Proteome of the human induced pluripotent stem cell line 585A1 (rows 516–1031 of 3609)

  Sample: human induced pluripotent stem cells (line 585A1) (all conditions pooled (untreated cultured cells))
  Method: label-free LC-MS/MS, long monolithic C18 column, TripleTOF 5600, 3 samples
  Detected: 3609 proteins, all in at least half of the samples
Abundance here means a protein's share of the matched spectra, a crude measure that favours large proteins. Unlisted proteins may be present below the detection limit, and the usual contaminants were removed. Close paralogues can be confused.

gene name	name	abundance (%)
PSMD13	26S proteasome non-ATPase regulatory subunit 13	0.049
SCFD1	Sec1 family domain-containing protein 1	0.049
KIF5B	Kinesin-1 heavy chain	0.049
G3BP1	Ras GTPase-activating protein-binding protein 1	0.049
AP2A1	AP-2 complex subunit alpha-1	0.049
PCNA	Proliferating cell nuclear antigen	0.049
DDX54	ATP-dependent RNA helicase DDX54	0.049
SLC25A3	Solute carrier family 25 member 3	0.049
BEND3	BEN domain-containing protein 3	0.049
SON	Protein SON	0.049
NCBP1	Nuclear cap-binding protein subunit 1	0.048
CPSF2	Cleavage and polyadenylation specificity factor subunit 2	0.048
SRSF3	Serine/arginine-rich splicing factor 3	0.048
SERBP1	SERPINE1 mRNA-binding protein 1	0.048
NSUN2	RNA cytosine C(5)-methyltransferase NSUN2	0.048
EMC1	ER membrane protein complex subunit 1	0.048
GTPBP4	GTP-binding protein 4	0.048
ALDH1B1	Aldehyde dehydrogenase X, mitochondrial	0.048
PSMA7	Proteasome subunit alpha type-7	0.048
ARF4	ADP-ribosylation factor 4	0.048
EXOSC10	Exosome complex component 10	0.048
SNRPD1	Small nuclear ribonucleoprotein Sm D1	0.048
NHERF1	Na(+)/H(+) exchange regulatory cofactor NHE-RF1	0.048
RTCB	RNA-splicing ligase RtcB homolog	0.048
SACM1L	Phosphatidylinositol-3-phosphatase SAC1	0.048
IARS2	Isoleucine--tRNA ligase, mitochondrial	0.048
ESRP1	Epithelial splicing regulatory protein 1	0.047
MYL6	Myosin light polypeptide 6	0.047
TCERG1	Transcription elongation regulator 1	0.047
HDAC2	Histone deacetylase 2	0.047
NDUFA9	NADH dehydrogenase [ubiquinone] 1 alpha subcomplex subunit 9, mitochondrial	0.047
ALDH4A1	Delta-1-pyrroline-5-carboxylate dehydrogenase, mitochondrial	0.047
YBX1	Y-box-binding protein 1	0.047
RPS18	Small ribosomal subunit protein uS13	0.047
DEK	Protein DEK	0.047
UCHL1	Ubiquitin carboxyl-terminal hydrolase isozyme L1	0.047
DLST	Dihydrolipoyllysine-residue succinyltransferase component of 2-oxoglutarate dehydrogenase complex, mitochondrial	0.047
MOGS	Mannosyl-oligosaccharide glucosidase	0.047
PSMD11	26S proteasome non-ATPase regulatory subunit 11	0.047
USO1	General vesicular transport factor p115	0.047
DLAT	Dihydrolipoyllysine-residue acetyltransferase component of pyruvate dehydrogenase complex, mitochondrial	0.047
RPS19	Small ribosomal subunit protein eS19	0.047
TIMM44	Mitochondrial import inner membrane translocase subunit TIM44	0.047
NIFK	MKI67 FHA domain-interacting nucleolar phosphoprotein	0.047
VDAC3	Non-selective voltage-gated ion channel VDAC3	0.046
EIF3C	Eukaryotic translation initiation factor 3 subunit C	0.046
WDR3	WD repeat-containing protein 3	0.046
SMU1	WD40 repeat-containing protein SMU1	0.046
DDX27	Probable ATP-dependent RNA helicase DDX27	0.046
RPL23	Large ribosomal subunit protein uL14	0.046
ETF1	Eukaryotic peptide chain release factor subunit 1	0.046
CNOT1	CCR4-NOT transcription complex subunit 1	0.046
H2BC5	Histone H2B type 1-D	0.046
PSMC4	26S proteasome regulatory subunit 6B	0.046
DDX52	Probable ATP-dependent RNA helicase DDX52	0.046
PBRM1	Protein polybromo-1	0.046
SRI	Sorcin	0.046
FARSB	Phenylalanine--tRNA ligase beta subunit	0.046
BZW1	eIF5-mimic protein 2	0.045
THOC2	THO complex subunit 2	0.045
PFAS	Phosphoribosylformylglycinamidine synthase	0.045
SERPINB9	Serpin B9	0.045
BUB3	Mitotic checkpoint protein BUB3	0.045
EIF2S3	Eukaryotic translation initiation factor 2 subunit 3	0.045
ATP5F1C	ATP synthase F(1) complex subunit gamma, mitochondrial	0.045
BMS1	Ribosome biogenesis protein BMS1 homolog	0.045
BOP1	Ribosome biogenesis protein BOP1	0.045
DDX42	ATP-dependent RNA helicase DDX42	0.045
XPO5	Exportin-5	0.045
PSMB1	Proteasome subunit beta type-1	0.045
UQCRC2	Cytochrome b-c1 complex subunit 2, mitochondrial	0.045
RPL8	Large ribosomal subunit protein uL2	0.045
KHDRBS1	KH domain-containing, RNA-binding, signal transduction-associated protein 1	0.045
ELAVL1	ELAV-like protein 1	0.045
MAN2A1	Alpha-mannosidase 2	0.045
PRDX3	Thioredoxin-dependent peroxide reductase, mitochondrial	0.045
EIF3I	Eukaryotic translation initiation factor 3 subunit I	0.045
AKAP12	A-kinase anchor protein 12	0.045
DDX47	Probable ATP-dependent RNA helicase DDX47	0.045
PSMC6	26S proteasome regulatory subunit 10B	0.045
EEF1D	Elongation factor 1-delta	0.045
NARS1	Asparagine--tRNA ligase, cytoplasmic	0.045
SRSF6	Serine/arginine-rich splicing factor 6	0.044
ECPAS	Proteasome adapter and scaffold protein ECM29	0.044
PSMD12	26S proteasome non-ATPase regulatory subunit 12	0.044
PES1	Pescadillo homolog	0.044
VIM	Vimentin	0.044
ERO1A	ERO1-like protein alpha	0.044
PRPF40A	Pre-mRNA-processing factor 40 homolog A	0.044
NUP214	Nuclear pore complex protein Nup214	0.044
EIF3M	Eukaryotic translation initiation factor 3 subunit M	0.044
SNU13	NHP2-like protein 1	0.044
EIF3D	Eukaryotic translation initiation factor 3 subunit D	0.044
FUS	RNA-binding protein FUS	0.044
DDX50	ATP-dependent RNA helicase DDX50	0.043
DSP	Desmoplakin	0.043
RPL11	Large ribosomal subunit protein uL5	0.043
BSG	Basigin	0.043
HADHB	Trifunctional enzyme subunit beta, mitochondrial	0.043
STAG2	Cohesin subunit SA-2	0.043
FXR1	RNA-binding protein FXR1	0.043
PSME2	Proteasome activator complex subunit 2	0.043
RPL23A	Large ribosomal subunit protein uL23	0.043
LAS1L	Ribosomal biogenesis protein LAS1L	0.043
NSDHL	Sterol-4-alpha-carboxylate 3-dehydrogenase, decarboxylating	0.042
UPF1	Regulator of nonsense transcripts 1	0.042
RPS6	Small ribosomal subunit protein eS6	0.042
SFXN1	Sideroflexin-1	0.042
P4HA1	Prolyl 4-hydroxylase subunit alpha-1	0.042
PSMD3	26S proteasome non-ATPase regulatory subunit 3	0.042
PTGES3	Prostaglandin E synthase 3	0.042
DNMT1	DNA (cytosine-5)-methyltransferase 1	0.042
RAB11B	Ras-related protein Rab-11B	0.042
ERLIN2	Erlin-2	0.042
CAPRIN1	Caprin-1	0.042
RPS13	Small ribosomal subunit protein uS15	0.042
HNRNPLL	Heterogeneous nuclear ribonucleoprotein L-like	0.042
PSME3	Proteasome activator complex subunit 3	0.042
VRTN	Vertnin	0.041
U2SURP	U2 snRNP-associated SURP motif-containing protein	0.041
CAPZB	F-actin-capping protein subunit beta	0.041
GLO1	Lactoylglutathione lyase	0.041
DNAJA1	DnaJ homolog subfamily A member 1	0.041
CAPN1	Calpain-1 catalytic subunit	0.041
CPSF1	Cleavage and polyadenylation specificity factor subunit 1	0.041
RPL18A	Large ribosomal subunit protein eL20	0.041
WDR36	WD repeat-containing protein 36	0.041
CPT2	Carnitine O-palmitoyltransferase 2, mitochondrial	0.041
CPNE3	Copine-3	0.041
CUTA	Protein CutA	0.041
MAGOHB	Protein mago nashi homolog 2	0.041
SNRPE	Small nuclear ribonucleoprotein E	0.041
TOMM70	Mitochondrial import receptor subunit TOM70	0.041
FANCI	Fanconi anemia group I protein	0.041
SUPT6H	Transcription elongation factor SPT6	0.041
FTSJ3	pre-rRNA 2'-O-ribose RNA methyltransferase FTSJ3	0.041
CALD1	Caldesmon	0.041
NOLC1	Nucleolar and coiled-body phosphoprotein 1	0.041
COX5A	Cytochrome c oxidase subunit 5A, mitochondrial	0.04
NOL11	Nucleolar protein 11	0.04
MRPL44	Large ribosomal subunit protein mL44	0.04
DNAJC10	DnaJ homolog subfamily C member 10	0.04
HMGB3	High mobility group protein B3	0.04
RRP1B	Ribosomal RNA processing protein 1 homolog B	0.04
EPPK1	Epiplakin	0.04
ANP32A	Acidic leucine-rich nuclear phosphoprotein 32 family member A	0.04
PSMA4	Proteasome subunit alpha type-4	0.04
PRPF31	U4/U6 small nuclear ribonucleoprotein Prp31	0.04
ACADM	Medium-chain specific acyl-CoA dehydrogenase, mitochondrial	0.04
GOLGB1	Golgin subfamily B member 1	0.04
CALM1	Calmodulin-1	0.04
POLR2B	DNA-directed RNA polymerase II subunit RPB2	0.04
RDX	Radixin	0.039
PSPC1	Paraspeckle component 1	0.039
HEXB	Beta-hexosaminidase subunit beta	0.039
LETM1	Mitochondrial proton/calcium exchanger protein	0.039
SLIRP	SRA stem-loop-interacting RNA-binding protein, mitochondrial	0.039
RPL13	Large ribosomal subunit protein eL13	0.039
POGZ	Pogo transposable element with ZNF domain	0.039
ERP44	Endoplasmic reticulum resident protein 44	0.039
CTBP2	C-terminal-binding protein 2	0.039
ARID1A	AT-rich interactive domain-containing protein 1A	0.039
PCCB	Propionyl-CoA carboxylase beta chain, mitochondrial	0.039
CDC73	Parafibromin	0.039
STRAP	Serine-threonine kinase receptor-associated protein	0.039
LIG3	DNA ligase 3	0.039
UBE2I	SUMO-conjugating enzyme UBC9	0.039
SAE1	SUMO-activating enzyme subunit 1	0.039
CSNK2A1	Casein kinase II subunit alpha	0.038
COX6B1	Cytochrome c oxidase subunit 6B1	0.038
CSDE1	Cold shock domain-containing protein E1	0.038
PSMC5	26S proteasome regulatory subunit 8	0.038
RAD21	Double-strand-break repair protein rad21 homolog	0.038
RAD50	DNA repair protein RAD50	0.038
PNN	Pinin	0.038
SUGP2	SURP and G-patch domain-containing protein 2	0.038
RRP9	U3 small nucleolar RNA-interacting protein 2	0.038
AKR1A1	Aldo-keto reductase family 1 member A1	0.038
NIPBL	Nipped-B-like protein	0.038
XPO7	Exportin-7	0.038
SEPTIN2	Septin-2	0.038
CUL4A	Cullin-4A	0.038
SAR1A	Small COPII coat GTPase SAR1A	0.038
SRP68	Signal recognition particle subunit SRP68	0.038
WARS1	Tryptophan--tRNA ligase, cytoplasmic	0.038
SORL1	Sortilin-related receptor	0.038
LSS	Lanosterol synthase	0.038
ACTR3	Actin-related protein 3	0.038
LPCAT1	Lysophosphatidylcholine acyltransferase 1	0.038
RRS1	Ribosome biogenesis regulatory protein homolog	0.038
UFL1	E3 UFM1-protein ligase 1	0.038
SF1	Splicing factor 1	0.038
VAT1	Synaptic vesicle membrane protein VAT-1 homolog	0.037
SEPTIN7	Septin-7	0.037
SMARCD1	SWI/SNF-related matrix-associated actin-dependent regulator of chromatin subfamily D member 1	0.037
YWHAG	14-3-3 protein gamma	0.037
RAB14	Ras-related protein Rab-14	0.037
SNRNP40	U5 small nuclear ribonucleoprotein 40 kDa protein	0.037
NDUFV1	NADH dehydrogenase [ubiquinone] flavoprotein 1, mitochondrial	0.037
ZMYND8	MYND-type zinc finger-containing chromatin reader ZMYND8	0.037
SLC16A1	Monocarboxylate transporter 1	0.037
APEH	Acylamino-acid-releasing enzyme	0.037
PSMA1	Proteasome subunit alpha type-1	0.037
HCFC1	Host cell factor 1	0.037
COPE	Coatomer subunit epsilon	0.037
YWHAB	14-3-3 protein beta/alpha	0.037
MAPRE1	Microtubule-associated protein RP/EB family member 1	0.037
UBAP2L	Ubiquitin-associated protein 2-like	0.037
SART1	U4/U6.U5 tri-snRNP-associated protein 1	0.037
RBM28	RNA-binding protein 28	0.036
NDUFS2	NADH dehydrogenase [ubiquinone] iron-sulfur protein 2, mitochondrial	0.036
PWP2	Periodic tryptophan protein 2 homolog	0.036
NOP2	28S rRNA (cytosine(4447)-C(5))-methyltransferase	0.036
CECR2	Chromatin remodeling regulator CECR2	0.036
UQCRFS1	Cytochrome b-c1 complex subunit Rieske, mitochondrial	0.036
PSMA2	Proteasome subunit alpha type-2	0.036
ALDH6A1	Methylmalonate-semialdehyde/malonate-semialdehyde dehydrogenase [acylating], mitochondrial	0.036
ADD1	Alpha-adducin	0.036
SDHA	Succinate dehydrogenase [ubiquinone] flavoprotein subunit, mitochondrial	0.036
EIF5B	Eukaryotic translation initiation factor 5B	0.036
SAMM50	Sorting and assembly machinery component 50 homolog	0.036
PDCD6IP	Programmed cell death 6-interacting protein	0.036
CCAR1	Cell division cycle and apoptosis regulator protein 1	0.036
SEPTIN9	Septin-9	0.036
RPL10	Large ribosomal subunit protein uL16	0.036
EIF2S1	Eukaryotic translation initiation factor 2 subunit 1	0.036
SLC25A5	ADP/ATP translocase 2	0.036
BTF3	Transcription factor BTF3	0.036
UTP18	U3 small nucleolar RNA-associated protein 18 homolog	0.036
STMN1	Stathmin	0.036
EIF6	Eukaryotic translation initiation factor 6	0.036
PCYOX1	Prenylcysteine oxidase 1	0.036
MDC1	Mediator of DNA damage checkpoint protein 1	0.036
RBPMS	RNA-binding protein with multiple splicing	0.036
RPL18	Large ribosomal subunit protein eL18	0.035
NAP1L4	Nucleosome assembly protein 1-like 4	0.035
PYCR1	Pyrroline-5-carboxylate reductase 1, mitochondrial	0.035
WDR12	Ribosome biogenesis protein WDR12	0.035
GAA	Lysosomal alpha-glucosidase	0.035
YARS2	Tyrosine--tRNA ligase, mitochondrial	0.035
TALDO1	Transaldolase	0.035
KIF11	Kinesin-like protein KIF11	0.035
APOE	Apolipoprotein E	0.035
ECH1	Delta(3,5)-Delta(2,4)-dienoyl-CoA isomerase, mitochondrial	0.035
PRCP	Lysosomal Pro-X carboxypeptidase	0.035
SNRPB	Small nuclear ribonucleoprotein-associated proteins B and B'	0.035
SNRPD3	Small nuclear ribonucleoprotein Sm D3	0.035
ABCF1	ATP-binding cassette sub-family F member 1	0.035
NME1	Nucleoside diphosphate kinase A	0.035
LTA4H	Leukotriene A-4 hydrolase	0.035
NUP153	Nuclear pore complex protein Nup153	0.035
UBA2	SUMO-activating enzyme subunit 2	0.035
AAAS	Aladin	0.035
PPT1	Palmitoyl-protein thioesterase 1	0.035
DSTN	Destrin	0.035
NES	Nestin	0.035
SAP18	Histone deacetylase complex subunit SAP18	0.035
TJP2	Tight junction protein 2	0.035
DDX24	ATP-dependent RNA helicase DDX24	0.035
TPP2	Tripeptidyl-peptidase 2	0.034
CSTF3	Cleavage stimulation factor subunit 3	0.034
PSMA6	Proteasome subunit alpha type-6	0.034
SART3	Spliceosome associated factor 3, U4/U6 recycling protein	0.034
LMAN1	Protein ERGIC-53	0.034
LARP1	La-related protein 1	0.034
HNRNPH3	Heterogeneous nuclear ribonucleoprotein H3	0.034
DRG1	Developmentally-regulated GTP-binding protein 1	0.034
AP1G1	AP-1 complex subunit gamma-1	0.034
TUBB4B	Tubulin beta-4B chain	0.034
IGF2BP2	Insulin-like growth factor 2 mRNA-binding protein 2	0.034
CDH1	Cadherin-1	0.034
USP10	Ubiquitin carboxyl-terminal hydrolase 10	0.034
TNPO3	Transportin-3	0.034
TFRC	Transferrin receptor protein 1	0.034
SRP14	Signal recognition particle 14 kDa protein	0.034
CPVL	Probable serine carboxypeptidase CPVL	0.034
AFG3L2	Mitochondrial inner membrane m-AAA protease component AFG3L2	0.034
NUCB1	Nucleobindin-1	0.034
KPNA4	Importin subunit alpha-3	0.034
ARPC2	Actin-related protein 2/3 complex subunit 2	0.034
DHCR24	Delta(24)-sterol reductase	0.034
TMED10	Transmembrane emp24 domain-containing protein 10	0.034
CORO1C	Coronin-1C	0.034
SEPHS1	Selenide, water dikinase 1	0.034
PMPCB	Mitochondrial-processing peptidase subunit beta	0.034
TFAM	Transcription factor A, mitochondrial	0.034
NOL6	Nucleolar protein 6	0.034
CLIC1	Chloride intracellular channel protein 1	0.034
RPL30	Large ribosomal subunit protein eL30	0.034
PMPCA	Mitochondrial-processing peptidase subunit alpha	0.034
BPTF	Nucleosome-remodeling factor subunit BPTF	0.033
MCCC2	Methylcrotonoyl-CoA carboxylase beta chain, mitochondrial	0.033
DDX23	Probable ATP-dependent RNA helicase DDX23	0.033
ACAT2	Acetyl-CoA acetyltransferase, cytosolic	0.033
CNN2	Calponin-2	0.033
TTLL12	Tubulin--tyrosine ligase-like protein 12	0.033
ADH5	Alcohol dehydrogenase class-3	0.033
CYP51A1	Lanosterol 14-alpha demethylase	0.033
MOV10	Helicase MOV-10	0.033
PSMD6	26S proteasome non-ATPase regulatory subunit 6	0.033
MTX2	Metaxin-2	0.033
LRRC47	Leucine-rich repeat-containing protein 47	0.033
LMAN2	Vesicular integral-membrane protein VIP36	0.033
ZMYM3	Zinc finger MYM-type protein 3	0.033
ANP32E	Acidic leucine-rich nuclear phosphoprotein 32 family member E	0.033
ARCN1	Coatomer subunit delta	0.033
EIF4H	Eukaryotic translation initiation factor 4H	0.033
ISYNA1	Inositol-3-phosphate synthase 1	0.033
EPHX1	Epoxide hydrolase 1	0.033
SOD1	Superoxide dismutase [Cu-Zn]	0.033
PDS5A	Sister chromatid cohesion protein PDS5 homolog A	0.033
DNTTIP2	Deoxynucleotidyltransferase terminal-interacting protein 2	0.033
PLD3	5'-3' exonuclease PLD3	0.033
EIF4G2	Eukaryotic translation initiation factor 4 gamma 2	0.033
NUP188	Nucleoporin NUP188	0.033
PTMA	Prothymosin alpha	0.033
OAT	Ornithine aminotransferase, mitochondrial	0.033
CXADR	Coxsackievirus and adenovirus receptor	0.033
ABCE1	ATP-binding cassette sub-family E member 1	0.033
TMX1	Thioredoxin-related transmembrane protein 1	0.032
OGA	Protein O-GlcNAcase	0.032
AGK	Acylglycerol kinase, mitochondrial	0.032
CNPY2	Protein canopy homolog 2	0.032
RAD23B	UV excision repair protein RAD23 homolog B	0.032
CAPZA1	F-actin-capping protein subunit alpha-1	0.032
SMPD4	Sphingomyelin phosphodiesterase 4	0.032
UTP14A	U3 small nucleolar RNA-associated protein 14 homolog A	0.032
RPS27A	Ubiquitin-ribosomal protein eS31 fusion protein	0.032
AKR1B1	Aldo-keto reductase family 1 member B1	0.032
FLOT1	Flotillin-1	0.032
HEXA	Beta-hexosaminidase subunit alpha	0.032
CIRBP	Cold-inducible RNA-binding protein	0.032
CGN	Cingulin	0.032
CDK1	Cyclin-dependent kinase 1	0.032
ZNF638	Zinc finger protein 638	0.032
PAPSS1	Bifunctional 3'-phosphoadenosine 5'-phosphosulfate synthase 1	0.032
RBM12B	RNA-binding protein 12B	0.032
HADH	Hydroxyacyl-coenzyme A dehydrogenase, mitochondrial	0.032
RPL22	Large ribosomal subunit protein eL22	0.032
PSMD7	26S proteasome non-ATPase regulatory subunit 7	0.032
TM9SF3	Transmembrane 9 superfamily member 3	0.032
RFC4	Replication factor C subunit 4	0.031
AP3D1	AP-3 complex subunit delta-1	0.031
TRMT10C	tRNA methyltransferase 10 homolog C	0.031
YWHAH	14-3-3 protein eta	0.031
ATP5F1D	ATP synthase F(1) complex subunit delta, mitochondrial	0.031
RPS14	Small ribosomal subunit protein uS11	0.031
GALNT7	N-acetylgalactosaminyltransferase 7	0.031
CKMT1A	Creatine kinase U-type, mitochondrial	0.031
PSMB5	Proteasome subunit beta type-5	0.031
LAMP1	Lysosome-associated membrane glycoprotein 1	0.031
NUP54	Nucleoporin p54	0.031
ECI2	Enoyl-CoA delta isomerase 2	0.031
MTCH2	Mitochondrial carrier homolog 2	0.031
GFM1	Elongation factor G, mitochondrial	0.031
PABPN1	Polyadenylate-binding protein 2	0.031
WDHD1	WD repeat and HMG-box DNA-binding protein 1	0.031
RPL24	Large ribosomal subunit protein eL24	0.031
EPCAM	Epithelial cell adhesion molecule	0.031
SNW1	SNW domain-containing protein 1	0.031
NUP85	Nuclear pore complex protein Nup85	0.031
DPY30	Protein dpy-30 homolog	0.031
VPS35	Vacuolar protein sorting-associated protein 35	0.031
RPS10	Small ribosomal subunit protein eS10	0.031
ZFR	Zinc finger RNA-binding protein	0.031
U2AF1	Splicing factor U2AF 35 kDa subunit	0.03
NUP88	Nuclear pore complex protein Nup88	0.03
RDH11	Retinol dehydrogenase 11	0.03
MAP1S	Microtubule-associated protein 1S	0.03
CGNL1	Cingulin-like protein 1	0.03
SLC25A11	Mitochondrial 2-oxoglutarate/malate carrier protein	0.03
POLR2C	DNA-directed RNA polymerase II subunit RPB3	0.03
NUP62	Nuclear pore glycoprotein p62	0.03
GNAI3	Guanine nucleotide-binding protein G(i) subunit alpha-3	0.03
TAGLN2	Transgelin-2	0.03
BCAS2	Pre-mRNA-splicing factor SPF27	0.03
AP1B1	AP-1 complex subunit beta-1	0.03
CTTN	Src substrate cortactin	0.03
LYAR	Cell growth-regulating nucleolar protein	0.03
AHCTF1	Protein ELYS	0.03
NME2	Nucleoside diphosphate kinase B	0.03
NAP1L1	Nucleosome assembly protein 1-like 1	0.03
TBRG4	FAST kinase domain-containing protein 4	0.03
PSMB3	Proteasome subunit beta type-3	0.03
ALPL	Alkaline phosphatase, tissue-nonspecific isozyme	0.03
RPS20	Small ribosomal subunit protein uS10	0.03
STT3B	Dolichyl-diphosphooligosaccharide--protein glycosyltransferase subunit STT3B	0.029
TRIM24	Transcription intermediary factor 1-alpha	0.029
CSTF2T	Cleavage stimulation factor subunit 2 tau variant	0.029
FH	Fumarate hydratase, mitochondrial	0.029
CHD7	Chromodomain-helicase-DNA-binding protein 7	0.029
WDR43	WD repeat-containing protein 43	0.029
FUBP3	Far upstream element-binding protein 3	0.029
RCC1	Regulator of chromosome condensation	0.029
ARPC4	Actin-related protein 2/3 complex subunit 4	0.029
SRSF5	Serine/arginine-rich splicing factor 5	0.029
MIF	Macrophage migration inhibitory factor	0.029
TRRAP	Transformation/transcription domain-associated protein	0.029
ALDH3A2	Aldehyde dehydrogenase family 3 member A2	0.029
NOL10	Nucleolar protein 10	0.029
BRIX1	Ribosome biogenesis protein BRX1 homolog	0.029
CAPZA2	F-actin-capping protein subunit alpha-2	0.029
NOC4L	Nucleolar complex protein 4 homolog	0.029
FKBP3	Peptidyl-prolyl cis-trans isomerase FKBP3	0.029
PRPF3	U4/U6 small nuclear ribonucleoprotein Prp3	0.029
RPL27	Large ribosomal subunit protein eL27	0.029
TM9SF2	Transmembrane 9 superfamily member 2	0.029
EEF1B2	Elongation factor 1-beta	0.029
ASNS	Asparagine synthetase [glutamine-hydrolyzing]	0.029
KARS1	Lysine--tRNA ligase	0.029
RPL35A	Large ribosomal subunit protein eL33	0.029
ITGB1	Integrin beta-1	0.029
VAPB	Vesicle-associated membrane protein-associated protein B/C	0.029
NOP9	Nucleolar protein 9	0.029
NDUFA10	NADH dehydrogenase [ubiquinone] 1 alpha subcomplex subunit 10, mitochondrial	0.029
ARID3B	AT-rich interactive domain-containing protein 3B	0.029
OXCT1	Succinyl-CoA:3-ketoacid coenzyme A transferase 1, mitochondrial	0.029
CHERP	Calcium homeostasis endoplasmic reticulum protein	0.029
LAP3	Cytosol aminopeptidase	0.029
PCCA	Propionyl-CoA carboxylase alpha chain, mitochondrial	0.029
IPO4	Importin-4	0.029
RPL14	Large ribosomal subunit protein eL14	0.029
EPB41L2	Band 4.1-like protein 2	0.029
WDR18	WD repeat-containing protein 18	0.029
LBR	Delta(14)-sterol reductase LBR	0.029
ATP6V1A	V-type proton ATPase catalytic subunit A	0.029
SLC25A1	Tricarboxylate transport protein, mitochondrial	0.028
ALDH9A1	4-trimethylaminobutyraldehyde dehydrogenase	0.028
NAA15	N-alpha-acetyltransferase 15, NatA auxiliary subunit	0.028
INS	Insulin	0.028
RPS23	Small ribosomal subunit protein uS12	0.028
ACOT9	Acyl-coenzyme A thioesterase 9, mitochondrial	0.028
MAT2A	S-adenosylmethionine synthase isoform type-2	0.028
HM13	Signal peptide peptidase	0.028
LUZP1	Leucine zipper protein 1	0.028
NACA	Nascent polypeptide-associated complex subunit alpha	0.028
PPP1R12A	Protein phosphatase 1 regulatory subunit 12A	0.028
G3BP2	Ras GTPase-activating protein-binding protein 2	0.028
DAP3	Small ribosomal subunit protein mS29	0.028
POLDIP3	Polymerase delta-interacting protein 3	0.028
EMG1	Ribosomal RNA small subunit methyltransferase NEP1	0.028
SLC1A5	Neutral amino acid transporter B(0)	0.028
RFC2	Replication factor C subunit 2	0.028
NPM3	Nucleoplasmin-3	0.028
COX5B	Cytochrome c oxidase subunit 5B, mitochondrial	0.028
RPL7L1	Ribosomal protein uL30-like	0.028
PYCR2	Pyrroline-5-carboxylate reductase 2	0.028
UTP15	U3 small nucleolar RNA-associated protein 15 homolog	0.028
PSME1	Proteasome activator complex subunit 1	0.027
ATP6V0D1	V-type proton ATPase subunit d 1	0.027
DPM1	Dolichol-phosphate mannosyltransferase subunit 1	0.027
ECI1	Enoyl-CoA delta isomerase 1, mitochondrial	0.027
ZNF462	Zinc finger protein 462	0.027
COX4I1	Cytochrome c oxidase subunit 4 isoform 1, mitochondrial	0.027
PPP2CB	Serine/threonine-protein phosphatase 2A catalytic subunit beta isoform	0.027
PHIP	PH-interacting protein	0.027
GTF3C4	General transcription factor 3C polypeptide 4	0.027
AQR	RNA helicase aquarius	0.027
HMGB2	High mobility group protein B2	0.027
RPS24	Small ribosomal subunit protein eS24	0.027
SMARCA1	SWI/SNF-related matrix-associated actin-dependent regulator of chromatin subfamily A member 1	0.027
LYPLA1	Acyl-protein thioesterase 1	0.027
USP14	Ubiquitin carboxyl-terminal hydrolase 14	0.027
UBE2K	Ubiquitin-conjugating enzyme E2 K	0.027
TOMM22	Mitochondrial import receptor subunit TOM22 homolog	0.027
SARS2	Serine--tRNA ligase, mitochondrial	0.027
TUBB2B	Tubulin beta-2B chain	0.027
GLRX3	Glutaredoxin-3	0.027
SDHB	Succinate dehydrogenase [ubiquinone] iron-sulfur subunit, mitochondrial	0.027
HIBADH	3-hydroxyisobutyrate dehydrogenase, mitochondrial	0.027
RPL28	Large ribosomal subunit protein eL28	0.027
ATL2	Atlastin-2	0.027
PRPF4	U4/U6 small nuclear ribonucleoprotein Prp4	0.027
CPSF3	Cleavage and polyadenylation specificity factor subunit 3	0.027
FERMT2	Fermitin family homolog 2	0.027
SSR4	Translocon-associated protein subunit delta	0.027
PDLIM1	PDZ and LIM domain protein 1	0.027
PRMT5	Protein arginine N-methyltransferase 5	0.027
RPS25	Small ribosomal subunit protein eS25	0.027
PSMB4	Proteasome subunit beta type-4	0.027
MTA1	Metastasis-associated protein MTA1	0.027
CISD2	CDGSH iron-sulfur domain-containing protein 2	0.027
HELLS	Lymphoid-specific helicase	0.027
EMD	Emerin	0.027
GOT1	Aspartate aminotransferase, cytoplasmic	0.026
JUP	Junction plakoglobin	0.026
SKIC8	Superkiller complex protein 8	0.026
KPNA6	Importin subunit alpha-7	0.026
CTBP1	C-terminal-binding protein 1	0.026
TPX2	Targeting protein for Xklp2	0.026
LAMB1	Laminin subunit beta-1	0.026
LMNA	Prelamin-A/C	0.026
EIF2S2	Eukaryotic translation initiation factor 2 subunit 2	0.026
NT5DC1	5'-nucleotidase domain-containing protein 1	0.026
TMED7	Transmembrane emp24 domain-containing protein 7	0.026
ATP5MG	ATP synthase F(0) complex subunit g, mitochondrial	0.026
BCLAF1	Bcl-2-associated transcription factor 1	0.026
ERH	Enhancer of rudimentary homolog	0.026
TCOF1	Treacle protein	0.026
FIP1L1	Pre-mRNA 3'-end-processing factor FIP1	0.026
APMAP	Adipocyte plasma membrane-associated protein	0.026
NXF1	Nuclear RNA export factor 1	0.026
RFC5	Replication factor C subunit 5	0.026
ABHD12	Lysophosphatidylserine lipase ABHD12	0.026
RANBP1	Ran-specific GTPase-activating protein	0.026
ZW10	Centromere/kinetochore protein zw10 homolog	0.026
RPL26	Large ribosomal subunit protein uL24	0.026
PYGB	Glycogen phosphorylase, brain form	0.026
CCDC47	PAT complex subunit CCDC47	0.026
EBNA1BP2	Probable rRNA-processing protein EBP2	0.026
NDUFB9	NADH dehydrogenase [ubiquinone] 1 beta subcomplex subunit 9	0.026
MAN2B1	Lysosomal alpha-mannosidase	0.026
ARF3	ADP-ribosylation factor 3	0.026
CLASP1	CLIP-associating protein 1	0.026
CRTAP	Cartilage-associated protein	0.026
PWP1	Periodic tryptophan protein 1 homolog	0.026